2-oxoisovalerate dehydrogenase subunit alpha 1, mitochondrial (At1g21400) in Arabidopsis thaliana

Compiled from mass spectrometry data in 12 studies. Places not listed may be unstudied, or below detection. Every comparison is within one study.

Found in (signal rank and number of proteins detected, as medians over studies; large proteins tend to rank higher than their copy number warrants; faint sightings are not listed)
* leaf | no. 2200 of 4300 (1 study)
* seedling | no. 2900 of 6200 (4 studies, 2700 to 2900)
* root | no. 3300 of 7800 (2 studies, 1300 to 5400)
* seed | no. 3800 of 7800 (1 study)

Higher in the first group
* Arabidopsis thaliana Col-0 plants; carbon starvation vs control with carbon: 7.9× (n=4)
* Arabidopsis thaliana plants; carbon starvation vs control with carbon, in atg5 knockout: 9.8× (n=4)
* Arabidopsis thaliana plants; carbon starvation vs control with carbon, in atg7 knockout: 12× (n=4)
* Arabidopsis thaliana plants; carbon starvation vs control with carbon, in atg8 nine-gene mutant: 9.5× (n=4)
* Arabidopsis thaliana plants; nitrogen starvation vs control with nitrogen, in atg8 nine-gene mutant: 1.9× (n=4)

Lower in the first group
* seeds of Arabidopsis thaliana accession Col-0; imbibed (48 h) vs after-ripened seeds, monosomal fraction: quantified only in Col AR mono (n=3)
* seeds of Arabidopsis thaliana accession Col-0; imbibed (48 h) vs freshly harvested seeds, polysomal fraction: quantified only in Col FH poly (n=3)

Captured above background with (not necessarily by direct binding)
* mitochondria from flower buds of Arabidopsis thaliana expressing the IMTACT construct; IMTACT affinity-purified vs crude mitochondrial fraction, flower buds: 2.5× (n=4)
* click-enriched newly synthesized proteins from Arabidopsis thaliana seedlings; AHA-labelled click enrichment vs no-AHA control: 4.8× (n=4)